Title: Rattus norvegicus G protein-coupled receptor, class C, group 5, member B (Gprc5b)

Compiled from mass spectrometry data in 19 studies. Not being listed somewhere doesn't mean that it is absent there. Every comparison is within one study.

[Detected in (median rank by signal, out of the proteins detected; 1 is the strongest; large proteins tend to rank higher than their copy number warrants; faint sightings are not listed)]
cerebellar white matter; no. 610 of 4900 (1 study)
cerebellum molecular layer; no. 830 of 5100 (1 study)
trigeminal ganglion; no. 1300 of 4800 (1 study)
medial amygdala; no. 1600 of 4500 (1 study)
hippocampus; no. 1800 of 5600 (5 studies, 1600 to 3300)
brain; no. 1800 of 3300 (3 studies, 950 to 2200)
neocortex; no. 1800 of 3300 (1 study)
frontal cortex; no. 2900 of 5800 (2 studies, 1300 to 4400)
spinal cord; no. 3400 of 6700 (2 studies, 2500 to 4200)
INS-1E cells; no. 6300 of 10000 (1 study)

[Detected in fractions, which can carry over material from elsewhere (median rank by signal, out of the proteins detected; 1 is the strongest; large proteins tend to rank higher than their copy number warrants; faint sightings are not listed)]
brain, synaptic vesicles; no. 590 of 3200 (1 study)

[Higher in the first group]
7-day myotubes vs undifferentiated myoblasts, in membrane-enriched fraction of rat L6 myoblast cell line differentiated into myotubes: 1.4× (n=3)

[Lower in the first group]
cryoapplication spinal cord injury site vs intact (15 h), in spinal cord of adult Sprague-Dawley rats: 1.8× (n=2)

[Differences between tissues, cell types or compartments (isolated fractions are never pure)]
synaptic vesicle fraction vs synaptosome fraction, in Rattus norvegicus brain: 3.3× higher (n=3)
brain vs liver, in Rattus norvegicus: quantified only in brain (n=3)